## Proteins in T cells isolated from human umbilical cord blood (rows 1–437 of 2185)

T cells were isolated from human umbilical cord blood, which comes from newborns whose T cells have not yet met antigen. The study uses it to look for circulating progeny of a thymic agonist-selected lineage that resembles intraepithelial T cell precursors. Cell pellets from several cord blood T cell samples, which may include different sorted subsets, are combined here and were analysed by label-free shotgun proteomics after urea lysis and tryptic digestion.

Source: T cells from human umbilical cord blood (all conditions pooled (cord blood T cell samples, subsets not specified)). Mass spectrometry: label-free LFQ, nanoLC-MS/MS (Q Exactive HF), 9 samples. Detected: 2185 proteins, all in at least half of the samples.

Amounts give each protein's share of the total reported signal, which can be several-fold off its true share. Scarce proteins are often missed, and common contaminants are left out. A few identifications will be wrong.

ACTG1 Actin, cytoplasmic 2	78000 ppm
MYH9 Myosin-9	21000 ppm
H2BC14/H2BC15/H2BC9/… Histone H2B type 1-M	20000 ppm
VIM Vimentin	19000 ppm
H3-3A Histone H3.3	18000 ppm
H4C1 Histone H4	14000 ppm
ENO1 Alpha-enolase	14000 ppm
PFN1 Profilin-1	12000 ppm
LCP1 Plastin-2	12000 ppm
LMNB1 Lamin-B1	12000 ppm
GAPDH Glyceraldehyde-3-phosphate dehydrogenase	11000 ppm
CORO1A Coronin-1A	10000 ppm
CFL1 Cofilin-1	9900 ppm
TPI1 Triosephosphate isomerase	9300 ppm
HNRNPA2B1 Heterogeneous nuclear ribonucleoproteins A2/B1	8800 ppm
ANXA6 Annexin A6	8400 ppm
PPIA Peptidyl-prolyl cis-trans isomerase A	8300 ppm
FLNA Filamin-A	7200 ppm
HSPA8 Heat shock cognate 71 kDa protein	7200 ppm
HSP90AA1 Heat shock protein HSP 90-alpha	7100 ppm
YWHAZ 14-3-3 protein zeta/delta	6900 ppm
TMSB4X Thymosin beta-4	6900 ppm
EEF1A1/EEF1A1P5 Elongation factor 1-alpha 1	6500 ppm
PGK1 Phosphoglycerate kinase 1	6400 ppm
ARHGDIB Rho GDP-dissociation inhibitor 2	5900 ppm
MSN Moesin	5500 ppm
TKT Transketolase	5400 ppm
H1-3 Histone H1.3	5000 ppm
HMGB1/HMGB1P1 High mobility group protein B1	4900 ppm
H2AZ2/H2AZ1 Histone H2A.V	4700 ppm
H1-5 Histone H1.5	4600 ppm
TUBB4B Tubulin beta-4B chain	4500 ppm
H2AC20/H2AC18/H2AC14/… Histone H2A type 2-C	4400 ppm
ATP5F1B ATP synthase F(1) complex subunit beta, mitochondrial	4400 ppm
ALDOA Fructose-bisphosphate aldolase A	4400 ppm
TUBA1B Tubulin alpha-1B chain	4400 ppm
HNRNPK Heterogeneous nuclear ribonucleoprotein K	4400 ppm
NPM1 Nucleophosmin	4200 ppm
CSE1L Exportin-2	4200 ppm
CALM3/CALM2/CALM1 Calmodulin-3	4100 ppm
HNRNPM Heterogeneous nuclear ribonucleoprotein M	4000 ppm
NCL Nucleolin	3900 ppm
SPTAN1 Spectrin alpha chain, non-erythrocytic 1	3900 ppm
ACTN1 Alpha-actinin-1	3900 ppm
LDHB L-lactate dehydrogenase B chain	3700 ppm
TAGLN2 Transgelin-2	3700 ppm
HNRNPA1/HNRNPA1L2 Heterogeneous nuclear ribonucleoprotein A1	3500 ppm
EEF2 Elongation factor 2	3400 ppm
GSR Glutathione reductase, mitochondrial	3300 ppm
PKM Pyruvate kinase PKM	3200 ppm
CAP1 Adenylyl cyclase-associated protein 1	3200 ppm
SPTBN1 Spectrin beta chain, non-erythrocytic 1	3200 ppm
RPS27A/UBB/UBC Ubiquitin-ribosomal protein eS31 fusion protein	3200 ppm
PTPRC Receptor-type tyrosine-protein phosphatase C	3100 ppm
HSPD1 60 kDa heat shock protein, mitochondrial	3000 ppm
HNRNPU Heterogeneous nuclear ribonucleoprotein U	2900 ppm
MYL6 Myosin light polypeptide 6	2900 ppm
TLN1 Talin-1	2800 ppm
HSP90AB1 Heat shock protein HSP 90-beta	2800 ppm
WDR1 WD repeat-containing protein 1	2800 ppm
SAMHD1 Deoxynucleoside triphosphate triphosphohydrolase SAMHD1	2700 ppm
ATP5F1A ATP synthase F(1) complex subunit alpha, mitochondrial	2700 ppm
XRCC5 X-ray repair cross-complementing protein 5	2600 ppm
LSP1 Lymphocyte-specific protein 1	2600 ppm
PSME1 Proteasome activator complex subunit 1	2500 ppm
PLEC Plectin	2500 ppm
PDIA3 Protein disulfide-isomerase A3	2500 ppm
AHNAK Neuroblast differentiation-associated protein AHNAK	2500 ppm
ACTR3 Actin-related protein 3	2400 ppm
XRCC6 X-ray repair cross-complementing protein 6	2400 ppm
YWHAB 14-3-3 protein beta/alpha	2400 ppm
HMGB2 High mobility group protein B2	2400 ppm
UBA1 Ubiquitin-like modifier-activating enzyme 1	2400 ppm
TPM4 Tropomyosin alpha-4 chain	2300 ppm
HNRNPA3 Heterogeneous nuclear ribonucleoprotein A3	2200 ppm
LDHA L-lactate dehydrogenase A chain	2200 ppm
HNRNPC Heterogeneous nuclear ribonucleoproteins C1/C2	2100 ppm
COTL1 Coactosin-like protein	2100 ppm
MDH2 Malate dehydrogenase, mitochondrial	2100 ppm
RAC2 Ras-related C3 botulinum toxin substrate 2	2000 ppm
NONO Non-POU domain-containing octamer-binding protein	2000 ppm
HCLS1 Hematopoietic lineage cell-specific protein	2000 ppm
SET Protein SET	2000 ppm
HNRNPL Heterogeneous nuclear ribonucleoprotein L	2000 ppm
S100A8 Protein S100-A8	1900 ppm
SOD1 Superoxide dismutase [Cu-Zn]	1900 ppm
ANXA1 Annexin A1	1900 ppm
SFPQ Splicing factor, proline- and glutamine-rich	1900 ppm
MPO Myeloperoxidase	1900 ppm
GPI Glucose-6-phosphate isomerase	1800 ppm
CALR Calreticulin	1800 ppm
EVL Ena/VASP-like protein	1800 ppm
MATR3 Matrin-3	1800 ppm
HNRNPD Heterogeneous nuclear ribonucleoprotein D0	1700 ppm
STIP1 Stress-induced-phosphoprotein 1	1700 ppm
MYL12A Myosin regulatory light chain 12A	1700 ppm
ILF3 Interleukin enhancer-binding factor 3	1700 ppm
VCP Transitional endoplasmic reticulum ATPase	1700 ppm
PCBP1 Poly(rC)-binding protein 1	1700 ppm
IQGAP1 Ras GTPase-activating-like protein IQGAP1	1700 ppm
LASP1 LIM and SH3 domain protein 1	1700 ppm
MACROH2A1 Core histone macro-H2A.1	1600 ppm
PEBP1 Phosphatidylethanolamine-binding protein 1	1600 ppm
HSPA5 Endoplasmic reticulum chaperone BiP	1600 ppm
CAPZA1 F-actin-capping protein subunit alpha-1	1600 ppm
PRDX1 Peroxiredoxin-1	1600 ppm
CLTC Clathrin heavy chain 1	1600 ppm
HSPE1 10 kDa heat shock protein, mitochondrial	1600 ppm
PARK7 Parkinson disease protein 7	1600 ppm
SRSF1 Serine/arginine-rich splicing factor 1	1600 ppm
SH3BGRL3 SH3 domain-binding glutamic acid-rich-like protein 3	1600 ppm
ANP32A Acidic leucine-rich nuclear phosphoprotein 32 family member A	1600 ppm
PRKDC DNA-dependent protein kinase catalytic subunit	1500 ppm
TMPO Lamina-associated polypeptide 2, isoforms beta/gamma	1500 ppm
IL16 Pro-interleukin-16	1500 ppm
LTF Lactotransferrin	1500 ppm
LMNB2 Lamin-B2	1500 ppm
HNRNPF Heterogeneous nuclear ribonucleoprotein F	1500 ppm
NUMA1 Nuclear mitotic apparatus protein 1	1500 ppm
SRSF3 Serine/arginine-rich splicing factor 3	1500 ppm
HSPA9 Stress-70 protein, mitochondrial	1500 ppm
HNRNPR Heterogeneous nuclear ribonucleoprotein R	1500 ppm
PGAM1 Phosphoglycerate mutase 1	1500 ppm
ACTR2 Actin-related protein 2	1500 ppm
PTMA Prothymosin alpha	1400 ppm
PSME2 Proteasome activator complex subunit 2	1400 ppm
ARPC2 Actin-related protein 2/3 complex subunit 2	1400 ppm
P4HB Protein disulfide-isomerase	1400 ppm
HNRNPH1 Heterogeneous nuclear ribonucleoprotein H	1400 ppm
HP1BP3 Heterochromatin protein 1-binding protein 3	1400 ppm
CLIC1 Chloride intracellular channel protein 1	1400 ppm
RACK1 Small ribosomal subunit protein RACK1	1400 ppm
TPM3 Tropomyosin alpha-3 chain	1400 ppm
SEPTIN9 Septin-9	1300 ppm
DHX9 ATP-dependent RNA helicase A	1300 ppm
HNRNPUL2 Heterogeneous nuclear ribonucleoprotein U-like protein 2	1300 ppm
GNAI2 Guanine nucleotide-binding protein G(i) subunit alpha-2	1300 ppm
RPLP2 Large ribosomal subunit protein P2	1300 ppm
ALB Albumin	1300 ppm
CAPZB F-actin-capping protein subunit beta	1300 ppm
CCT8 T-complex protein 1 subunit theta	1300 ppm
TUBB Tubulin beta chain	1300 ppm
RAN GTP-binding nuclear protein Ran	1200 ppm
DDX17 Probable ATP-dependent RNA helicase DDX17	1200 ppm
GANAB Neutral alpha-glucosidase AB	1200 ppm
PARP1 Poly [ADP-ribose] polymerase 1	1200 ppm
PTPN6 Tyrosine-protein phosphatase non-receptor type 6	1200 ppm
DDX39B Spliceosome RNA helicase DDX39B	1200 ppm
FUBP1 Far upstream element-binding protein 1	1200 ppm
YWHAE 14-3-3 protein epsilon	1200 ppm
GAK Cyclin-G-associated kinase	1200 ppm
ARPC1B Actin-related protein 2/3 complex subunit 1B	1200 ppm
CCT5 T-complex protein 1 subunit epsilon	1200 ppm
SUB1 Activated RNA polymerase II transcriptional coactivator p15	1200 ppm
ACO2 Aconitate hydratase, mitochondrial	1100 ppm
ACTN4 Alpha-actinin-4	1100 ppm
TRIM28 Transcription intermediary factor 1-beta	1100 ppm
GMFG Glia maturation factor gamma	1100 ppm
EIF4A1 Eukaryotic initiation factor 4A-I	1100 ppm
TALDO1 Transaldolase	1100 ppm
GDI2 Rab GDP dissociation inhibitor beta	1100 ppm
HDGF Hepatoma-derived growth factor	1100 ppm
HSP90B1 Endoplasmin	1100 ppm
SLC25A6 ADP/ATP translocase 3	1100 ppm
RPL5 Large ribosomal subunit protein uL18	1100 ppm
EZR Ezrin	1100 ppm
IDH2 Isocitrate dehydrogenase [NADP], mitochondrial	1100 ppm
RPSA Small ribosomal subunit protein uS2	1100 ppm
CCT2 T-complex protein 1 subunit beta	1000 ppm
APEX1 DNA repair nuclease/redox regulator APEX1	1000 ppm
SEPTIN6 Septin-6	1000 ppm
NHERF1 Na(+)/H(+) exchange regulatory cofactor NHE-RF1	1000 ppm
TCP1 T-complex protein 1 subunit alpha	990 ppm
SRSF2 Serine/arginine-rich splicing factor 2	990 ppm
LYZ Lysozyme C	990 ppm
RCC2 Protein RCC2	990 ppm
GLUD1/GLUD2 Glutamate dehydrogenase 1, mitochondrial	970 ppm
ARHGDIA Rho GDP-dissociation inhibitor 1	970 ppm
RBMX RNA-binding motif protein, X chromosome	970 ppm
MDH1 Malate dehydrogenase, cytoplasmic	960 ppm
GIMAP4 GTPase IMAP family member 4	950 ppm
HDAC1 Histone deacetylase 1	950 ppm
TUFM Elongation factor Tu, mitochondrial	940 ppm
TES Testin	940 ppm
EEF1D Elongation factor 1-delta	940 ppm
PGM2 Phosphopentomutase	930 ppm
PRDX2 Peroxiredoxin-2	930 ppm
MIF Macrophage migration inhibitory factor	930 ppm
ESYT1 Extended synaptotagmin-1	920 ppm
B2M Beta-2-microglobulin	900 ppm
RPS12 Small ribosomal subunit protein eS12	900 ppm
PSMA5 Proteasome subunit alpha type-5	890 ppm
KPNB1 Importin subunit beta-1	890 ppm
RPS3A Small ribosomal subunit protein eS1	870 ppm
PPP2R1A Serine/threonine-protein phosphatase 2A 65 kDa regulatory subunit A alpha isoform	870 ppm
ANXA11 Annexin A11	870 ppm
TRA2B Transformer-2 protein homolog beta	860 ppm
PTBP1 Polypyrimidine tract-binding protein 1	860 ppm
RPL4 Large ribosomal subunit protein uL4	860 ppm
CAND1 Cullin-associated NEDD8-dissociated protein 1	860 ppm
H2AC21 Histone H2A type 2-B	840 ppm
SEPTIN7 Septin-7	840 ppm
PA2G4 Proliferation-associated protein 2G4	830 ppm
ARPC3 Actin-related protein 2/3 complex subunit 3	830 ppm
CAT Catalase	820 ppm
SEPTIN1 Septin-1	820 ppm
EIF3A Eukaryotic translation initiation factor 3 subunit A	820 ppm
RBBP4 Histone-binding protein RBBP4	810 ppm
RPL3 Large ribosomal subunit protein uL3	810 ppm
CSTB Cystatin-B	810 ppm
BANF1 Barrier-to-autointegration factor	810 ppm
SF3B2 Splicing factor 3B subunit 2	800 ppm
CBX3 Chromobox protein homolog 3	800 ppm
SRSF7 Serine/arginine-rich splicing factor 7	800 ppm
TWF2 Twinfilin-2	800 ppm
PRKCSH Glucosidase 2 subunit beta	790 ppm
HBA1 Hemoglobin subunit alpha	790 ppm
PRDX6 Peroxiredoxin-6	790 ppm
KHSRP Far upstream element-binding protein 2	780 ppm
ITGB2 Integrin beta-2	780 ppm
CANX Calnexin	780 ppm
EIF5A/EIF5AL1 Eukaryotic translation initiation factor 5A-1	780 ppm
CCT6A T-complex protein 1 subunit zeta	770 ppm
RPL6 Large ribosomal subunit protein eL6	760 ppm
CCT3 T-complex protein 1 subunit gamma	760 ppm
PNP Purine nucleoside phosphorylase	750 ppm
ANXA2/ANXA2P2 Annexin A2	750 ppm
RPS3 Small ribosomal subunit protein uS3	740 ppm
LUC7L2 Putative RNA-binding protein Luc7-like 2	740 ppm
S100A4 Protein S100-A4	730 ppm
CNN2 Calponin-2	730 ppm
ARHGEF1 Rho guanine nucleotide exchange factor 1	720 ppm
DBNL Drebrin-like protein	720 ppm
RALY RNA-binding protein Raly	710 ppm
TPR Nucleoprotein TPR	700 ppm
PPP1CA Serine/threonine-protein phosphatase PP1-alpha catalytic subunit	700 ppm
ELANE Neutrophil elastase	700 ppm
S100A11 Protein S100-A11	700 ppm
EEF1G Elongation factor 1-gamma	690 ppm
RPLP0/RPLP0P6 Large ribosomal subunit protein uL10	680 ppm
G6PD Glucose-6-phosphate 1-dehydrogenase	680 ppm
SNRNP200 U5 small nuclear ribonucleoprotein 200 kDa helicase	680 ppm
ERH Enhancer of rudimentary homolog	680 ppm
ATIC Bifunctional purine biosynthesis protein ATIC	680 ppm
AKR1B1 Aldo-keto reductase family 1 member B1	680 ppm
PHB1 Prohibitin 1	680 ppm
DBI Acyl-CoA-binding protein	670 ppm
YWHAQ 14-3-3 protein theta	660 ppm
SSB Lupus La protein	660 ppm
CS Citrate synthase, mitochondrial	650 ppm
SDHA Succinate dehydrogenase [ubiquinone] flavoprotein subunit, mitochondrial	650 ppm
SUMO2/SUMO4 Small ubiquitin-related modifier 2	650 ppm
ARF1 ADP-ribosylation factor 1	640 ppm
S100A6 Protein S100-A6	640 ppm
SF3A1 Splicing factor 3A subunit 1	640 ppm
UBE2N Ubiquitin-conjugating enzyme E2 N	640 ppm
TAF15 TATA-binding protein-associated factor 2N	630 ppm
RAP1B/RAP1BL Ras-related protein Rap-1b	630 ppm
SF3B3 Splicing factor 3B subunit 3	630 ppm
STMN1 Stathmin	630 ppm
GOT2 Aspartate aminotransferase, mitochondrial	630 ppm
SERBP1 SERPINE1 mRNA-binding protein 1	620 ppm
AK2 Adenylate kinase 2, mitochondrial	610 ppm
SRSF6 Serine/arginine-rich splicing factor 6	610 ppm
RNF213 E3 ubiquitin-protein ligase RNF213	610 ppm
ADH5 Alcohol dehydrogenase class-3	610 ppm
VDAC1 Non-selective voltage-gated ion channel VDAC1	600 ppm
SERPINB9 Serpin B9	600 ppm
RPS4X Small ribosomal subunit protein eS4, X isoform	600 ppm
RPS21 Small ribosomal subunit protein eS21	590 ppm
MYO1G Unconventional myosin-Ig	590 ppm
COX5A Cytochrome c oxidase subunit 5A, mitochondrial	590 ppm
UQCRC1 Cytochrome b-c1 complex subunit 1, mitochondrial	590 ppm
GSTP1 Glutathione S-transferase P	590 ppm
COX6B1 Cytochrome c oxidase subunit 6B1	590 ppm
HSPA6/HSPA7 Heat shock 70 kDa protein 6	580 ppm
PRDX5 Peroxiredoxin-5, mitochondrial	580 ppm
ARHGAP45 Rho GTPase-activating protein 45	580 ppm
SNRPD2 Small nuclear ribonucleoprotein Sm D2	580 ppm
RHOA Transforming protein RhoA	580 ppm
THRAP3 Thyroid hormone receptor-associated protein 3	570 ppm
DDX1 ATP-dependent RNA helicase DDX1	570 ppm
ARPC4 Actin-related protein 2/3 complex subunit 4	570 ppm
ANXA5 Annexin A5	570 ppm
NME1 Nucleoside diphosphate kinase A	570 ppm
RPL7A Large ribosomal subunit protein eL8	560 ppm
ANP32B Acidic leucine-rich nuclear phosphoprotein 32 family member B	560 ppm
RPL26/RPL26L1 Large ribosomal subunit protein uL24	560 ppm
IFI16 Gamma-interferon-inducible protein 16	560 ppm
GSN Gelsolin	560 ppm
DYNLL2 Dynein light chain 2, cytoplasmic	560 ppm
FLNB Filamin-B	560 ppm
CTSD Cathepsin D	560 ppm
TSPAN14 Tetraspanin-14	560 ppm
CNDP2 Cytosolic non-specific dipeptidase	560 ppm
PABPC1 Polyadenylate-binding protein 1	560 ppm
CHD4 Chromodomain-helicase-DNA-binding protein 4	550 ppm
RAD23B UV excision repair protein RAD23 homolog B	550 ppm
UBE2V1 Ubiquitin-conjugating enzyme E2 variant 1	550 ppm
HNRNPUL1 Heterogeneous nuclear ribonucleoprotein U-like protein 1	550 ppm
DDB1 DNA damage-binding protein 1	550 ppm
KHDRBS1 KH domain-containing, RNA-binding, signal transduction-associated protein 1	550 ppm
PRDX3 Thioredoxin-dependent peroxide reductase, mitochondrial	540 ppm
HSPA1B/HSPA1A Heat shock 70 kDa protein 1B	540 ppm
NOP56 Nucleolar protein 56	540 ppm
CYRIB CYFIP-related Rac1 interactor B	540 ppm
PDIA4 Protein disulfide-isomerase A4	540 ppm
FERMT3 Fermitin family homolog 3	530 ppm
RTCB RNA-splicing ligase RtcB homolog	530 ppm
SLFN5 Schlafen family member 5	530 ppm
SRP9 Signal recognition particle 9 kDa protein	530 ppm
DOCK8 Dedicator of cytokinesis protein 8	530 ppm
SNU13 NHP2-like protein 1	530 ppm
PDCD4 Programmed cell death protein 4	520 ppm
ALYREF THO complex subunit 4	520 ppm
PRPF19 Pre-mRNA-processing factor 19	520 ppm
ATP5PD ATP synthase peripheral stalk subunit d, mitochondrial	520 ppm
GIMAP1 GTPase IMAP family member 1	520 ppm
IMMT MICOS complex subunit MIC60	520 ppm
PSMA7 Proteasome subunit alpha type-7	520 ppm
PGD 6-phosphogluconate dehydrogenase, decarboxylating	520 ppm
RNH1 Ribonuclease inhibitor	510 ppm
CCT4 T-complex protein 1 subunit delta	510 ppm
DGKA Diacylglycerol kinase alpha	510 ppm
AHCY Adenosylhomocysteinase	510 ppm
DHX15 ATP-dependent RNA helicase DHX15	510 ppm
ETFA Electron transfer flavoprotein subunit alpha, mitochondrial	510 ppm
PSAP Prosaposin	500 ppm
SNRPD3 Small nuclear ribonucleoprotein Sm D3	500 ppm
RPS18 Small ribosomal subunit protein uS13	500 ppm
NAP1L4 Nucleosome assembly protein 1-like 4	500 ppm
SUN2 SUN domain-containing protein 2	500 ppm
EIF4A3 Eukaryotic initiation factor 4A-III	500 ppm
HCFC1 Host cell factor 1	500 ppm
GLOD4 Glyoxalase domain-containing protein 4	500 ppm
U2AF2 Splicing factor U2AF 65 kDa subunit	500 ppm
YWHAG 14-3-3 protein gamma	490 ppm
PRTN3 Myeloblastin	490 ppm
APRT Adenine phosphoribosyltransferase	490 ppm
LTA4H Leukotriene A-4 hydrolase	490 ppm
HINT1 Adenosine 5'-monophosphoramidase HINT1	490 ppm
GNB2 Guanine nucleotide-binding protein G(I)/G(S)/G(T) subunit beta-2	490 ppm
SF1 Splicing factor 1	490 ppm
PSMA3 Proteasome subunit alpha type-3	490 ppm
RPL7 Large ribosomal subunit protein uL30	480 ppm
PRPF8 Pre-mRNA-processing-splicing factor 8	480 ppm
LBR Delta(14)-sterol reductase LBR	480 ppm
PTGES3 Prostaglandin E synthase 3	480 ppm
BIN2 Bridging integrator 2	480 ppm
PSMA1 Proteasome subunit alpha type-1	480 ppm
HSPA4 Heat shock 70 kDa protein 4	480 ppm
CDC42 Cell division control protein 42 homolog	480 ppm
DDX27 Probable ATP-dependent RNA helicase DDX27	480 ppm
FBL rRNA 2'-O-methyltransferase fibrillarin	480 ppm
LCK Tyrosine-protein kinase Lck	480 ppm
RPA1 Replication protein A 70 kDa DNA-binding subunit	470 ppm
CRIP1 Cysteine-rich protein 1	470 ppm
CCAR2 Cell cycle and apoptosis regulator protein 2	470 ppm
RPL23A Large ribosomal subunit protein uL23	470 ppm
RPN1 Dolichyl-diphosphooligosaccharide--protein glycosyltransferase subunit 1	470 ppm
ADA Adenosine deaminase	470 ppm
COX5B Cytochrome c oxidase subunit 5B, mitochondrial	470 ppm
HLA-B HLA class I histocompatibility antigen, B alpha chain	470 ppm
EFTUD2 116 kDa U5 small nuclear ribonucleoprotein component	470 ppm
NASP Nuclear autoantigenic sperm protein	470 ppm
PHB2 Prohibitin-2	470 ppm
HK1 Hexokinase-1	470 ppm
TXN Thioredoxin	460 ppm
ALDH9A1 4-trimethylaminobutyraldehyde dehydrogenase	460 ppm
RPS9 Small ribosomal subunit protein uS4	460 ppm
ILF2 Interleukin enhancer-binding factor 2	460 ppm
LMNA Prelamin-A/C	460 ppm
ZYX Zyxin	460 ppm
PSMA6 Proteasome subunit alpha type-6	450 ppm
STAT1 Signal transducer and activator of transcription 1-alpha/beta	450 ppm
DARS1 Aspartate--tRNA ligase, cytoplasmic	450 ppm
HSD17B10 3-hydroxyacyl-CoA dehydrogenase type-2	450 ppm
CPNE1 Copine-1	440 ppm
RBM8A RNA-binding protein 8A	440 ppm
COX4I1 Cytochrome c oxidase subunit 4 isoform 1, mitochondrial	440 ppm
DIAPH1 Protein diaphanous homolog 1	440 ppm
SF3B1 Splicing factor 3B subunit 1	440 ppm
SEPTIN2 Septin-2	440 ppm
FABP5 Fatty acid-binding protein 5	430 ppm
RUVBL2 RuvB-like 2	430 ppm
HADHA Trifunctional enzyme subunit alpha, mitochondrial	430 ppm
ABRACL Costars family protein ABRACL	430 ppm
SNRPA U1 small nuclear ribonucleoprotein A	430 ppm
ELAVL1 ELAV-like protein 1	430 ppm
SYNCRIP Heterogeneous nuclear ribonucleoprotein Q	430 ppm
VDAC2 Non-selective voltage-gated ion channel VDAC2	430 ppm
GLO1 Lactoylglutathione lyase	430 ppm
DLD Dihydrolipoyl dehydrogenase, mitochondrial	430 ppm
CSK Tyrosine-protein kinase CSK	430 ppm
SNRPF Small nuclear ribonucleoprotein F	420 ppm
C1QBP Complement component 1 Q subcomponent-binding protein, mitochondrial	420 ppm
TPT1 Translationally-controlled tumor protein	420 ppm
PSMB8 Proteasome subunit beta type-8	420 ppm
STK4 Serine/threonine-protein kinase 4	420 ppm
TCOF1 Treacle protein	420 ppm
RPL10A Large ribosomal subunit protein uL1	420 ppm
USP5 Ubiquitin carboxyl-terminal hydrolase 5	410 ppm
SSBP1 Single-stranded DNA-binding protein, mitochondrial	410 ppm
EPB41 Protein 4.1	410 ppm
NOP58 Nucleolar protein 58	410 ppm
MAPRE1 Microtubule-associated protein RP/EB family member 1	410 ppm
ACIN1 Apoptotic chromatin condensation inducer in the nucleus	410 ppm
NNT NAD(P) transhydrogenase, mitochondrial	410 ppm
YARS1 Tyrosine--tRNA ligase, cytoplasmic	410 ppm
MTPN Myotrophin	410 ppm
CCT7 T-complex protein 1 subunit eta	410 ppm
SNRNP70 U1 small nuclear ribonucleoprotein 70 kDa	410 ppm
ACAP1 Arf-GAP with coiled-coil, ANK repeat and PH domain-containing protein 1	410 ppm
LRRFIP1 Leucine-rich repeat flightless-interacting protein 1	410 ppm
CTSC Dipeptidyl peptidase 1	400 ppm
LPXN Leupaxin	400 ppm
PSMB9 Proteasome subunit beta type-9	400 ppm
DYNC1H1 Cytoplasmic dynein 1 heavy chain 1	400 ppm
PUF60 Poly(U)-binding-splicing factor PUF60	400 ppm
NUTF2 Nuclear transport factor 2	400 ppm
PSMA2 Proteasome subunit alpha type-2	400 ppm
EWSR1 RNA-binding protein EWS	390 ppm
FNBP1 Formin-binding protein 1	390 ppm
GATD3 Glutamine amidotransferase-like class 1 domain-containing protein 3, mitochondrial	390 ppm
ESD S-formylglutathione hydrolase	390 ppm
RBM14 RNA-binding protein 14	390 ppm
RPL15 Large ribosomal subunit protein eL15	390 ppm
SMC3 Structural maintenance of chromosomes protein 3	390 ppm
XPO1 Exportin-1	390 ppm
TRAF3IP3 TRAF3-interacting JNK-activating modulator	390 ppm
SAFB Scaffold attachment factor B1	390 ppm
SNRPG/SNRPGP15 Small nuclear ribonucleoprotein G	380 ppm
ARPC5 Actin-related protein 2/3 complex subunit 5	380 ppm
DECR1 2,4-dienoyl-CoA reductase [(3E)-enoyl-CoA-producing], mitochondrial	380 ppm
RPS7 Small ribosomal subunit protein eS7	370 ppm
HNRNPA0 Heterogeneous nuclear ribonucleoprotein A0	370 ppm
PAK2 Serine/threonine-protein kinase PAK 2	370 ppm

Leukocyte cytoskeletal proteins such as plastin-2, coronin-1A, moesin and Rho GDP-dissociation inhibitor 2 rank high, alongside histones, glycolytic enzymes and cytoplasmic actin. Neutrophil proteins rank among the most abundant in the data, so the preparation evidently contains substantial granulocyte material and is less pure than its name suggests. Values are each protein's share of the total measured intensity, not absolute amounts.